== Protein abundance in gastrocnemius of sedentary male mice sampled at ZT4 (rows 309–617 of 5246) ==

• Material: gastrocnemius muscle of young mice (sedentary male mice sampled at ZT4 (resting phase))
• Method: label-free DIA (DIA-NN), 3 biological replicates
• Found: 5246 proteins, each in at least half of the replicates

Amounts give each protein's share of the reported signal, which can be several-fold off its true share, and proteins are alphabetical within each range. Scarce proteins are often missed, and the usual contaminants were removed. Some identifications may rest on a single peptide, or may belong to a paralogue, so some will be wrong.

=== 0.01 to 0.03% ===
• Acadm Medium-chain specific acyl-CoA dehydrogenase, mitochondrial
• Acads Short-chain specific acyl-CoA dehydrogenase, mitochondrial
• Acp1 Low molecular weight phosphotyrosine protein phosphatase
• Acyp2 Acylphosphatase-2
• Adh5 Alcohol dehydrogenase class-3
• Adsl Adenylosuccinate lyase
• Ahsg Alpha-2-HS-glycoprotein
• Aldh2 Aldehyde dehydrogenase, mitochondrial
• Aldh6a1 Methylmalonate-semialdehyde/malonate-semialdehyde dehydrogenase [acylating], mitochondrial
• Ank3 Ankyrin 3, epithelial
• Anxa11 Annexin A11
• Anxa5 Annexin A5
• Ap2a1 AP-2 complex subunit alpha-1
• Apoa1 Apolipoprotein A-I
• Apoo MICOS complex subunit
• Arih2 E3 ubiquitin-protein ligase ARIH2
• Arl6ip5 PRA1 family protein 3
• Atl2 Atlastin-2
• Atox1 Copper transport protein ATOX1
• Auh Methylglutaconyl-CoA hydratase, mitochondrial
• Aup1 Lipid droplet-regulating VLDL assembly factor AUP1
• Banf1 Barrier-to-autointegration factor
• Bckdhb 2-oxoisovalerate dehydrogenase subunit beta, mitochondrial
• Bdh1 D-beta-hydroxybutyrate dehydrogenase, mitochondrial
• Bsg Basigin
• Cacna1s Voltage-dependent L-type calcium channel subunit alpha-1S
• Cacnb1 Voltage-dependent L-type calcium channel subunit beta-1
• Camk2a calcium/calmodulin-dependent protein kinase
• Camk2b calcium/calmodulin-dependent protein kinase
• Cand2 Cullin-associated NEDD8-dissociated protein 2
• Capn2 Calpain-2 catalytic subunit
• Carnmt1 Carnosine N-methyltransferase
• Cav1 Caveolin-1
• Cavin1 Caveolae-associated protein 1
• Cavin4 Caveolae-associated protein 4
• Cd36 Platelet glycoprotein 4
• Cdh13 Cadherin-13
• Ces1d Carboxylesterase 1D
• Chchd3 MICOS complex subunit Mic19
• Chmp6 Charged multivesicular body protein 6
• Cmbl Carboxymethylenebutenolidase homolog
• Cndp2 Cytosolic non-specific dipeptidase
• Col1a1 Collagen alpha-1(I) chain
• Col1a2 Collagen alpha-2(I) chain
• Col4a2 Collagen alpha-2(IV) chain
• Col6a1 Collagen alpha-1(VI) chain
• Col6a2 Collagen alpha-2(VI) chain
• Coq8a Atypical kinase COQ8A, mitochondrial
• Cpt2 Carnitine O-palmitoyltransferase 2, mitochondrial
• Crat Carnitine O-acetyltransferase
• Ctsd Cathepsin D
• Cyb5r3 NADH-cytochrome b5 reductase 3
• Ddx17 Probable ATP-dependent RNA helicase DDX17
• Decr1 2,4-dienoyl-CoA reductase [(3E)-enoyl-CoA-producing], mitochondrial
• Dhdh Trans-1,2-dihydrobenzene-1,2-diol dehydrogenase
• Dhrs7c Dehydrogenase/reductase SDR family member 7C
• Dpt Dermatopontin
• Dusp3 Dual specificity protein phosphatase 3
• Echs1 Enoyl-CoA hydratase, mitochondrial
• Eef1d Elongation factor 1-delta
• Eef1g Elongation factor 1-gamma
• Ehd2 EH domain-containing protein 2
• Eif3g Eukaryotic translation initiation factor 3 subunit G
• Eif6 Eukaryotic translation initiation factor 6
• Eprs1 Bifunctional glutamate/proline--tRNA ligase
• Esd S-formylglutathione hydrolase
• Etfdh Electron transfer flavoprotein-ubiquinone oxidoreductase, mitochondrial
• Farsb Phenylalanine--tRNA ligase beta subunit
• Fbn1 Fibrillin-1
• Fbp2 Fructose-1,6-bisphosphatase isozyme 2
• Fbxo40 F-box only protein 40
• Fhl3 Four and a half LIM domains protein 3
• Fitm1 Fat storage-inducing transmembrane protein 1
• Fkbp3 Peptidyl-prolyl cis-trans isomerase FKBP3
• Fmod Fibromodulin
• Gbe1 1,4-alpha-glucan-branching enzyme
• Gdi2 Rab GDP dissociation inhibitor
• Glrx Glutaredoxin-1
• Gm20547 Complement C2
• Gnpda1 Glucosamine-6-phosphate deaminase 1
• Gpt Alanine aminotransferase 1
• Grhpr Glyoxylate reductase/hydroxypyruvate reductase
• H1-0 Histone H1.0
• H1-2 Histone H1.2
• H2ac4/H2ac6/H2ac7/… Histone H2A type 1-B
• H2az1/H2az2 Histone H2A.Z
• Hacd1 Very-long-chain (3R)-3-hydroxyacyl-CoA dehydratase
• Hdhd2 Haloacid dehalogenase-like hydrolase domain-containing protein 2
• Hhatl Protein-cysteine N-palmitoyltransferase HHAT-like protein
• Hk2 Hexokinase-2
• Hmgb1 High mobility group protein B1
• Hnrnpl RRM domain-containing protein
• Hsp90b1 Endoplasmin
• Hspa4 Heat shock 70 kDa protein 4
• Hspb2 Heat shock protein beta-2
• Jph1 Junctophilin-1
• Jph2 Junctophilin-2
• Jsrp1 Junctional sarcoplasmic reticulum protein 1
• Kgd4 Alpha-ketoglutarate dehydrogenase component 4
• Lamb1 Laminin subunit beta-1
• Lmcd1 LIM and cysteine-rich domains protein 1
• Lmna Prelamin-A/C
• Lrpprc Leucine-rich PPR motif-containing protein, mitochondrial
• Lum Lumican
• Lypla1 Acyl-protein thioesterase 1
• Mbnl1 Muscleblind like splicing regulator 1
• Me1 NADP-dependent malic enzyme
• Mpc1 Mitochondrial pyruvate carrier 1
• Msn Moesin
• mt-Nd3 NADH-ubiquinone oxidoreductase chain 3
• Mtch2 Mitochondrial carrier homolog 2
• Mtco1 Cytochrome c oxidase subunit 1
• Mthfd1 C-1-tetrahydrofolate synthase, cytoplasmic
• Mug1 Murinoglobulin-1
• Mylk2 Myosin light chain kinase 2, skeletal/cardiac muscle
• Myoz2 Myozenin-2
• Ncl Nucleolin
• Ncln BOS complex subunit NCLN
• ND4 NADH-ubiquinone oxidoreductase chain 4
• ND5 NADH-ubiquinone oxidoreductase chain 5
• Ndufa1 NADH dehydrogenase [ubiquinone] 1 alpha subcomplex subunit 1
• Ndufa11 NADH dehydrogenase [ubiquinone] 1 alpha subcomplex subunit 11
• Ndufa7 NADH dehydrogenase [ubiquinone] 1 alpha subcomplex subunit 7
• Ndufb1 NADH dehydrogenase [ubiquinone] 1 beta subcomplex subunit 1
• Ndufb11 NADH dehydrogenase [ubiquinone] 1 beta subcomplex subunit 11, mitochondrial
• Ndufb2 NADH dehydrogenase [ubiquinone] 1 beta subcomplex subunit 2, mitochondrial
• Ndufb3 NADH dehydrogenase [ubiquinone] 1 beta subcomplex subunit 3
• Ndufb5 NADH dehydrogenase [ubiquinone] 1 beta subcomplex subunit 5, mitochondrial
• Ndufb6 NADH dehydrogenase [ubiquinone] 1 beta subcomplex subunit 6
• Ndufb7 NADH dehydrogenase [ubiquinone] 1 beta subcomplex subunit 7
• Ndufc2 NADH dehydrogenase [ubiquinone] 1 subunit C2
• Ndufs4 NADH dehydrogenase [ubiquinone] iron-sulfur protein 4, mitochondrial
• Ndufv3 NADH dehydrogenase [ubiquinone] flavoprotein 3, mitochondrial
• Nsfl1c NSFL1 cofactor p47
• Nudc Nuclear migration protein nudC
• Nutf2 Nuclear transport factor 2
• Ogn Mimecan
• Ogt UDP-N-acetylglucosamine--peptide N-acetylglucosaminyltransferase 110 kDa subunit
• Ola1 Obg-like ATPase 1
• Oxct1 Succinyl-CoA:3-ketoacid coenzyme A transferase 1, mitochondrial
• P4hb Protein disulfide-isomerase
• Paics Bifunctional phosphoribosylaminoimidazole carboxylase/phosphoribosylaminoimidazole succinocarboxamide synthetase
• Pcbp2 Poly(rC)-binding protein 2
• Pcmt1 Protein-L-isoaspartate(D-aspartate) O-methyltransferase
• Pdap1 28 kDa heat- and acid-stable phosphoprotein
• Pdhx Pyruvate dehydrogenase protein X component, mitochondrial
• Pfn1 Profilin-1
• Pfn2 Profilin-2
• Pgp Glycerol-3-phosphate phosphatase
• Phb1 Prohibitin 1
• Phb2 Prohibitin-2
• Phkb Phosphorylase b kinase regulatory subunit beta
• Phkg1 Phosphorylase b kinase gamma catalytic chain, skeletal muscle/heart isoform
• Phpt1 14 kDa phosphohistidine phosphatase
• Plcd1 1-phosphatidylinositol 4,5-bisphosphate phosphodiesterase delta-1
• Ppih Peptidyl-prolyl cis-trans isomerase
• Ppp1ca Serine/threonine-protein phosphatase PP1-alpha catalytic subunit
• Prdx6 Peroxiredoxin-6
• Prelp Prolargin
• Prep Prolyl endopeptidase
• Prkaca cAMP-dependent protein kinase catalytic subunit alpha
• Prkcq Protein kinase C theta type
• Prr33 Proline rich 33
• Qdpr Dihydropteridine reductase
• Rab33b Ras-related protein Rab-33B
• Rac1 Ras-related C3 botulinum toxin substrate 1
• Ran GTP-binding nuclear protein Ran
• Rars1 Arginine--tRNA ligase, cytoplasmic
• Reep5 Receptor expression-enhancing protein
• Rpl23a Large ribosomal subunit protein uL23
• Rpl4 Large ribosomal subunit protein uL4
• Rplp0 Large ribosomal subunit protein uL10
• Rplp2 Large ribosomal subunit protein P2
• Rps11 Small ribosomal subunit protein uS17
• Rps13 Small ribosomal subunit protein uS15
• Rps16 Small ribosomal subunit protein uS9
• Rps18 Small ribosomal subunit protein uS13
• Rps20 Small ribosomal subunit protein uS10
• Rps25 Small ribosomal subunit protein eS25
• Rps4x Small ribosomal subunit protein eS4
• Rps5 Small ribosomal subunit protein uS7
• Rps7 Small ribosomal subunit protein eS7
• Rpsa Small ribosomal subunit protein uS2
• S100a6 Protein S100-A6
• Sar1b Small COPII coat GTPase SAR1B
• Scrn3 Secernin-3
• Sdhd Succinate dehydrogenase [ubiquinone] cytochrome b small subunit, mitochondrial
• Serpina1a Alpha-1-antitrypsin 1-1
• Serpina1b Serpina1a protein
• Serpina3k Serine (or cysteine) peptidase inhibitor, clade A, member 3K
• Sh3bgr SH3 domain-binding glutamic acid-rich protein
• Slc16a3 Monocarboxylate transporter 4
• Smpx Small muscular protein
• Smtnl2 Smoothelin-like protein 2
• Snta1 Alpha-1-syntrophin
• Spr Sepiapterin reductase
• Synm Synemin
• Synpo2l Synaptopodin 2-like protein
• Tecr Very-long-chain enoyl-CoA reductase
• Tigar Fructose-2,6-bisphosphatase TIGAR
• Tnnc1 Troponin C, slow skeletal and cardiac muscles
• Tnni1 Troponin I, slow skeletal muscle
• Tpm3 Tropomyosin alpha-3 chain
• Trap1 Heat shock protein 75 kDa, mitochondrial
• Trip10 Cdc42-interacting protein 4
• Tuba1c Tubulin alpha-1C chain
• Tubb4b Tubulin beta-4B chain
• Txnrd1 Thioredoxin reductase 1, cytoplasmic
• Ube2d3 Ubiquitin-conjugating enzyme E2 D3
• Ube2l3 Ubiquitin-conjugating enzyme E2 L3
• Vamp3 Vesicle-associated membrane protein 3
• Vapa Vesicle-associated membrane protein-associated protein A
• Vps25 Vacuolar protein-sorting-associated protein 25
• Ybx3 CSD domain-containing protein
• Ywhaz 14-3-3 protein zeta/delta

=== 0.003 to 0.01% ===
• Abcb6 ATP-binding cassette sub-family B member 6
• Acot2 Acyl-coenzyme A thioesterase 2, mitochondrial
• Ahcy Adenosylhomocysteinase
• Aldh4a1 Delta-1-pyrroline-5-carboxylate dehydrogenase, mitochondrial
• Ank1 Ankyrin-1
• Anxa7 Annexin A7
• Apoa2 Apolipoprotein A-II
• Apoa4 Apolipoprotein A-IV
• Appl1 DCC-interacting protein 13-alpha
• Art3 Ecto-ADP-ribosyltransferase 3
• Aspa Aspartoacylase
• Atp1b1 Sodium/potassium-transporting ATPase subunit beta-1
• Bag6 Large proline-rich protein BAG6
• Camk2g calcium/calmodulin-dependent protein kinase
• Capn1 Calpain-1 catalytic subunit
• Col18a1 Collagen alpha-1(XVIII) chain
• Csrp3 Cysteine and glycine-rich protein 3
• Cul2 Cullin-2
• Denr Density-regulated protein
• Dynll2 Dynein light chain 2, cytoplasmic
• Eef1a1 Elongation factor 1-alpha 1
• Ehbp1l1 EH domain binding protein 1-like 1
• Eif4a2 Eukaryotic initiation factor 4A-II
• Fbn2 Fibrillin-2
• Fkbp8 Peptidyl-prolyl cis-trans isomerase FKBP8
• Flnb Filamin-B
• Fxr1 RNA-binding protein FXR1
• Glrx3 Glutaredoxin-3
• Gpx4 Glutathione peroxidase
• Hibadh 3-hydroxyisobutyrate dehydrogenase, mitochondrial
• Hnrnpa2b1 Heterogeneous nuclear ribonucleoproteins A2/B1
• Hnrnpa3 Heterogeneous nuclear ribonucleoprotein A3
• Hpx Hemopexin
• Hspb8 Heat shock protein beta-8
• Huwe1 E3 ubiquitin-protein ligase HUWE1
• Impa1 Inositol-1-monophosphatase
• Ivd Isovaleryl-CoA dehydrogenase, mitochondrial
• Klhl40 Kelch-like protein 40
• Lamc1 Laminin subunit gamma-1
• Limch1 LIM and calponin homology domains 1
• Lonp1 Lon protease homolog, mitochondrial
• Lrrc38 Leucine-rich repeat-containing protein 38
• Map4 Microtubule-associated protein 4
• Mapk9 Stress-activated protein kinase JNK
• Mat2b Methionine adenosyltransferase 2 subunit beta
• Mmab Corrinoid adenosyltransferase MMAB
• mt-Co3 Cytochrome c oxidase subunit 3
• Mtnd1 NADH-ubiquinone oxidoreductase chain 1
• Myl6 Myosin light polypeptide 6
• Nampt Nicotinamide phosphoribosyltransferase
• Ndufa3 NADH dehydrogenase [ubiquinone] 1 alpha subcomplex subunit 3
• Ndufs8 NADH dehydrogenase [ubiquinone] iron-sulfur protein 8, mitochondrial
• Nid1 Nidogen-1
• Npepps Puromycin-sensitive aminopeptidase
• Oat Ornithine aminotransferase, mitochondrial
• Pacsin3 Protein kinase C and casein kinase II substrate protein 3
• Padi2 Protein-arginine deiminase type-2
• Pef1 Peflin
• Pitpna Phosphatidylinositol transfer protein alpha isoform
• Ppp1cb Serine/threonine-protein phosphatase PP1-beta catalytic subunit
• Prkar2a cAMP-dependent protein kinase type II-alpha regulatory subunit
• Prxl2b Prostamide/prostaglandin F synthase
• Psmd7 26S proteasome non-ATPase regulatory subunit 7
• Rab12 Ras-related protein Rab-12
• Rack1 Small ribosomal subunit protein RACK1
• Rhoc Rho-related GTP-binding protein RhoC
• Rnh1 Ribonuclease inhibitor
• Rpl11 Large ribosomal subunit protein uL5
• Rpl12 Large ribosomal subunit protein uL11
• Rpl18 Large ribosomal subunit protein eL18
• Rpl27 Large ribosomal subunit protein eL27
• Rpl30 Large ribosomal subunit protein eL30
• Rpl34 Large ribosomal subunit protein eL34
• Rpl36 Large ribosomal subunit protein eL36
• Rpl6 Large ribosomal subunit protein eL6
• Rpl7 Large ribosomal subunit protein uL30
• Rps10 Small ribosomal subunit protein eS10
• Rps12 Small ribosomal subunit protein eS12
• Rps15a Small ribosomal subunit protein uS8
• Rps19 Small ribosomal subunit protein eS19
• Rps2 Small ribosomal subunit protein uS5
• Rps27a Ubiquitin-ribosomal protein eS31 fusion protein
• Rps28 Small ribosomal subunit protein eS28
• Rps3 Small ribosomal subunit protein uS3
• Rps9 Small ribosomal subunit protein uS4
• Rras2 Ras-related protein R-Ras2
• Sorbs2 NArgBP2
• Stac3 SH3 and cysteine-rich domain-containing protein 3
• Stip1 Stress-induced-phosphoprotein 1
• Trdn Triadin
• Ube2v2 Ubiquitin-conjugating enzyme E2 variant 2
• Uchl3 Ubiquitin carboxyl-terminal hydrolase isozyme L3
• Uqcr11 Cytochrome b-c1 complex subunit 10
• Wdr1 WD repeat-containing protein 1